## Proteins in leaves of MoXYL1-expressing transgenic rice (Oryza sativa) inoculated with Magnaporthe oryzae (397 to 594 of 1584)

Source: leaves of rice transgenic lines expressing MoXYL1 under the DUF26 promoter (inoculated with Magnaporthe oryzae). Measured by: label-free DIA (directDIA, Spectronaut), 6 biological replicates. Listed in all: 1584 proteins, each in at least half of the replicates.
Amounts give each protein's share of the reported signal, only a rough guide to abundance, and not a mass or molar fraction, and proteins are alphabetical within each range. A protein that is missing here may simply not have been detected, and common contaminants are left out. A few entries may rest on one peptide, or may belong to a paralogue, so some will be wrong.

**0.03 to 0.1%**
* 4CL5 – 4-coumarate--CoA ligase 5
* ABCG48 – ABC transporter G family member 48
* ACA10 – Calcium-transporting ATPase 10, plasma membrane-type
* ACC1 – Acetyl-CoA carboxylase 1
* ALDH5F1 – Succinate-semialdehyde dehydrogenase, mitochondrial
* AMI1 – Amidase 1
* ARG1 – Arginase 1, mitochondrial
* ARP4 – Actin-related protein 4
* AT5 – Acyl transferase 5
* BGLU22 – Beta-glucosidase 22
* C4HL – Trans-cinnamate 4-monooxygenase
* Cht4 – Chitinase 4
* CM-LOX1 – Lipoxygenase 7, chloroplastic
* CPK12 – Calcium-dependent protein kinase 12
* CYP74A2 – Allene oxide synthase 2
* DAHPS1 – Phospho-2-dehydro-3-deoxyheptonate aldolase 1, chloroplastic
* DJA7A – Chaperone protein dnaJ A7A, chloroplastic
* FAH – Fumarylacetoacetase
* FLO7 – 2-oxoadipate dioxygenase/decarboxylase, chloroplastic/amyloplastic
* GER2 – Germin-like protein 8-3
* GLO1 – Glycolate oxidase 1
* GRXS12 – Monothiol glutaredoxin-S12, chloroplastic
* HCT1 – Hydroxycinnamoyltransferase 1
* HCT2 – Hydroxycinnamoyltransferase 2
* LOC_Os03g02260 – 70 kDa heat shock protein
* LOC_Os03g02780 – Histone H4
* LOC_Os03g05900 – FAD binding domain containing protein, expressed
* LOC_Os03g06740 – Glutathione reductase
* LOC_Os03g07910 – Hydrolase, carbon-nitrogen family protein, expressed
* LOC_Os03g10090 – Mannitol transporter, putative, expressed
* LOC_Os03g10120 – COP9 signalosome complex subunit 4
* LOC_Os03g12020 – 50S ribosomal protein L15, chloroplast, putative, expressed
* LOC_Os03g18850 – Os03g0300400 protein
* LOC_Os03g21460 – hydroxyacylglutathione hydrolase
* LOC_Os03g21950 – fumarate hydratase
* LOC_Os03g22180 – 60S ribosomal protein L18, putative, expressed
* LOC_Os03g45960 – Putative pathogenesis-related thaumatin-like protein
* LOC_Os03g49580 – Eukaryotic peptide chain release factor subunit 1-2, putative, expressed
* LOC_Os03g53140 – Protein transport protein SEC23
* LOC_Os03g53860 – Glycosyl hydrolase family 3 N terminal domain containing protein, expressed
* LOC_Os03g53950 – Strictosidine synthase family protein, expressed
* LOC_Os03g54890 – 60S ribosomal protein L13a-2, putative, expressed
* LOC_Os03g55410 – Peroxidase
* LOC_Os03g57340 – DnaJ protein, putative, expressed
* LOC_Os03g57640 – Os03g0790500 protein
* LOC_Os03g58430 – 40S ribosomal protein S15, putative, expressed
* LOC_Os03g58470 – Linker histone H1 and H5 family protein, expressed
* LOC_Os03g58840 – Os03g0803000 protein
* LOC_Os03g60820 – Sugar transporter family protein, putative, expressed
* LOC_Os03g61600 – phosphoribosylformylglycinamidine cyclo-ligase
* LOC_Os10g05069 – Alpha-mannosidase
* LOC_Os10g06720 – Aldose 1-epimerase family protein, expressed
* LOC_Os10g31820 – Glutamine synthetase, putative, expressed
* LOC_Os10g32550 – Chaperonin CPN60-1, mitochondrial, putative, expressed
* LOC_Os10g34180 – Nascent polypeptide-associated complex subunit beta
* LOC_Os10g35960 – Malic enzyme
* LOC_Os10g38700 – Glutathione S-transferase
* LOC_Os10g41710 – Chloroplast chaperonin 10, putative, expressed
* LOC_Os10g42299 – Mitochondrial carnitine/acylcarnitine carrier, putative, expressed
* LOC_Os11g05260 – Phosphoglycerate mutase family protein, expressed
* LOC_Os11g06880 – 4-coumarate--CoA ligase
* LOC_Os11g08300 – Aldehyde dehydrogenase
* LOC_Os11g24510 – Carboxypeptidase
* LOC_Os11g42550 – Dirigent protein
* LOC_Os11g46000 – Expressed protein
* LOC_Os11g46900 – Protein kinase domain containing protein
* LOC_Os12g05050 – Os12g0145100 protein
* LOC_Os12g05430 – 60S ribosomal protein L26-1, putative, expressed
* LOC_Os12g08760 – Carboxyvinyl-carboxyphosphonate phosphorylmutase, putative, expressed
* LOC_Os12g13320 – argininosuccinate synthase
* LOC_Os12g24250 – Retrotransposon protein, putative, unclassified, expressed
* LOC_Os12g37710 – Os12g0564400 protein
* LOC_Os12g38640 – Expressed protein
* LOC_Os12g40560 – FLK, putative, expressed
* LOC_Os12g44230 – HIPL1 protein, putative, expressed
* MSRA2-1 – Peptide methionine sulfoxide reductase A2-1
* NSF – Vesicle-fusing ATPase
* Os01g0962400 – Ubiquitin-fold modifier 1
* Os02g0209000 – Putative coatomer subunit beta'-3
* Os03g0279400 – Arginine biosynthesis bifunctional protein ArgJ, chloroplastic
* Os03g0291500 – Asparagine synthetase [glutamine-hydrolyzing] 1
* Os03g0405900 – Probable nucleoredoxin 1-2
* Os03g0610650 – Serpin-ZXA
* Os03g0693900/Os03g0694000 – Germin-like protein 3-5
* Os03g0711400 – Coatomer subunit alpha-1
* Os07g0201100 – Coatomer subunit gamma-2
* Os08g0237200 – Probable mannose-1-phosphate guanylyltransferase 3
* Os08g0242700 – ACT domain-containing protein DS12, chloroplastic
* Os08g0327400 – Enoyl-[acyl-carrier-protein] reductase [NADH] 1, chloroplastic
* Os09g0277800 – Enoyl-[acyl-carrier-protein] reductase [NADH] 2, chloroplastic
* Os11g0174000 – Coatomer subunit beta-1
* Os12g0183300 – 3'(2'),5'-bisphosphate nucleotidase
* PHT1-1 – Inorganic phosphate transporter 1-1
* PIOX – Alpha-dioxygenase PIOX
* PLD2 – Phospholipase D alpha 2
* PPDK2 – Pyruvate, phosphate dikinase 2
* PPT2 – Phosphoenolpyruvate/phosphate translocator 2, chloroplastic
* PSB28 – Photosystem II reaction center PSB28 protein, chloroplastic
* PURA1 – Adenylosuccinate synthetase 1, chloroplastic
* RIC1 – Ras-related protein RIC1
* ROMT-15 – Tricin synthase 1
* SDH2-1 – Succinate dehydrogenase [ubiquinone] iron-sulfur subunit 1, mitochondrial
* SPP – Stromal processing peptidase, chloroplastic
* TIP1-1 – Probable aquaporin TIP1-1
* TIP1-2 – Probable aquaporin TIP1-2
* TPR3 – Protein TPR3
* TUBA1 – Tubulin alpha-1 chain
* TUBB3 – Tubulin beta-3 chain
* VTE1 – Probable tocopherol cyclase, chloroplastic
* XDH – Xanthine dehydrogenase
* ZIP2 – Zinc transporter 2

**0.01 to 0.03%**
* 4CLL4 – 4-coumarate--CoA ligase-like 4
* 60SP0 – Large ribosomal subunit protein uL10
* ADI1 – Ferredoxin-1, chloroplastic
* AGPL1 – Glucose-1-phosphate adenylyltransferase large subunit 1, chloroplastic/amyloplastic
* ALS1 – Acetolactate synthase 1, chloroplastic
* AOC – Allene oxide cyclase, chloroplastic
* APX4 – Probable L-ascorbate peroxidase 4, peroxisomal
* ASB2 – Anthranilate synthase beta subunit 2, chloroplastic
* ATPB – ATP synthase subunit beta, mitochondrial
* ETFA – Electron transfer flavoprotein subunit alpha, mitochondrial
* GF14C – 14-3-3-like protein GF14-C
* GRXS11 – Monothiol glutaredoxin-S11
* HIR1 – Hypersensitive-induced response protein 1
* LKHA4 – Leucine aminopeptidase
* LOC_Os03g05980 – 30S ribosomal protein S4, chloroplastic
* LOC_Os03g10190 – serine--tRNA ligase
* LOC_Os03g11050 – ADP-glucose pyrophosphorylase family protein, putative, expressed
* LOC_Os03g13380 – Transmembrane 9 superfamily member
* LOC_Os03g15870 – Large ribosomal subunit protein uL4c
* LOC_Os03g17310 – P-type Ca(2+) transporter
* LOC_Os03g19452 – Expressed protein
* LOC_Os03g20630 – 14 kDa zinc-binding protein, putative, expressed
* LOC_Os03g22880 – Nucleolar protein 56
* LOC_Os03g24860 – Os03g0363500 protein
* LOC_Os03g40920 – Expressed protein
* LOC_Os03g45320 – 3-isopropylmalate dehydrogenase
* LOC_Os03g46060 – Os03g0663400 protein
* LOC_Os03g50010 – Chloroplast outer membrane translocon subunit, putative, expressed
* LOC_Os03g58530 – ES43, putative, expressed
* LOC_Os03g59020 – CCT-theta
* LOC_Os03g61500 – Os03g0830500 protein
* LOC_Os03g62370 – Os03g0840200 protein
* LOC_Os03g63450 – Os03g0851500 protein
* LOC_Os10g01100 – non-specific serine/threonine protein kinase
* LOC_Os10g10500 – V-type proton ATPase subunit a
* LOC_Os10g26050 – methionine--tRNA ligase
* LOC_Os10g35250 – Hydroxyproline-rich glycoprotein family protein, putative, expressed
* LOC_Os10g35810 – Os10g0502000 protein
* LOC_Os10g36000 – Remorin, C-terminal region family protein, expressed
* LOC_Os10g38710 – glutathione transferase
* LOC_Os11g04670 – 2-isopropylmalate synthase
* LOC_Os11g06760 – Expressed protein
* LOC_Os11g34350 – ATP-binding cassette sub-family E member 1, putative, expressed
* LOC_Os12g01260 – Sec61beta family protein, expressed
* LOC_Os12g04990 – Long-chain-fatty-acid--CoA ligase
* LOC_Os12g07580 – Dirigent protein
* LOC_Os12g07740 – protein-synthesizing GTPase
* LOC_Os12g10740 – non-specific serine/threonine protein kinase
* LOC_Os12g33080 – 2-oxoglutarate/malate translocator, chloroplast, putative, expressed
* LOC_Os12g35040.1 – 2,3-bisphosphoglycerate-independent phosphoglycerate mutase
* LOC_Os12g41500 – Sulfurtransferase
* LOC_Os12g43440 – Os12g0630100 protein
* LOC_Os12g43490 – Alpha-amylase/trypsin inhibitor, putative, expressed
* LOC_Os12g44310 – carotenoid 9,10-dioxygenase
* NTRB – Thioredoxin reductase NTRB
* Os01g0377700 – NPL4-like protein
* Os02g0139700 – Cycloartenol synthase
* Os02g0778400 – UMP-CMP kinase 4
* Os03g0216600 – Probable glucan 1,3-alpha-glucosidase
* Os04g0338000 – Probable aldo-keto reductase 2
* Os06g0167600 – Proteasome subunit alpha type-4-2
* Os06g0256500 – Glucose-6-phosphate isomerase, cytosolic B
* Os06g0675700 – Probable alpha-glucosidase Os06g0675700
* Os07g0657900 – Thioredoxin reductase NTRC
* Os08g0398700 – Aminopeptidase M1-B
* Os09g0553600 – Nicotinate-nucleotide pyrophosphorylase [carboxylating], chloroplastic
* Os10g0493600 – Alpha-galactosidase
* PAF1 – Proteasome subunit alpha type-1
* petC – Cytochrome b6-f complex iron-sulfur subunit, chloroplastic
* PIP2-2 – Probable aquaporin PIP2-2
* PL10B – DEAD-box ATP-dependent RNA helicase 52B
* PNP1 – Probable polyribonucleotide nucleotidyltransferase 1, chloroplastic
* PORB – Protochlorophyllide reductase B, chloroplastic
* PPOX1 – Protoporphyrinogen oxidase, chloroplastic
* PURA2 – Adenylosuccinate synthetase 2, chloroplastic
* RACK1B – Small ribosomal subunit protein RACK1y
* RGB1 – Guanine nucleotide-binding protein subunit beta
* RPS16A – Small ribosomal subunit protein uS9
* RSZ23 – Serine/arginine-rich splicing factor RSZ23
* SPL – Sphingosine-1-phosphate lyase
* SUS1 – Sucrose synthase 1
* TBP2 – 26S proteasome regulatory subunit 4 homolog
* TPR2 – Protein TOPLESS-RELATED PROTEIN 2
* TROL – Protein THYLAKOID RHODANESE-LIKE, chloroplastic
* UMPS2 – Uridine 5'-monophosphate synthase
* VDAC6 – Mitochondrial outer membrane protein porin 6
* ZB8 – Phenylalanine ammonia-lyase